Title: Znf12, Zinc finger protein 12, Mus musculus

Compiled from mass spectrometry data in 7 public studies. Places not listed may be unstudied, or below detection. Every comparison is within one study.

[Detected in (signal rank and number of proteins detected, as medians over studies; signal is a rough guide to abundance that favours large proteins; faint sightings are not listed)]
embryonic stem cells: #2700 of 4900 (3 studies, 2200 to 3700)
spinal cord stem cell cultures: #3400 of 7700 (1 study)
epididymal white adipose tissue: #2700 of 4400 (1 study)

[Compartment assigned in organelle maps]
nuclear chromatin: E14TG2a cells
chromatin: E14TG2a cells

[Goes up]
activated vs naive, in primary B cells from mouse lymph nodes: quantified only in Activated control (n=3)